== Arid3b (AT rich interactive domain 3B (Bright like) (Predicted)), Rattus norvegicus [D3ZGC2] ==

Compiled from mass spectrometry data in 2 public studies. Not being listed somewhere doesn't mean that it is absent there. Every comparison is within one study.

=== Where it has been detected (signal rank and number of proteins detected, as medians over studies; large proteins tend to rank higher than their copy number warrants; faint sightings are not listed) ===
heart primordium  rank 1300 of 7200 (1 study)
primitive heart tube  rank 1400 of 7100 (1 study)
bone marrow mesenchymal stromal cells  rank 2700 of 7300 (1 study)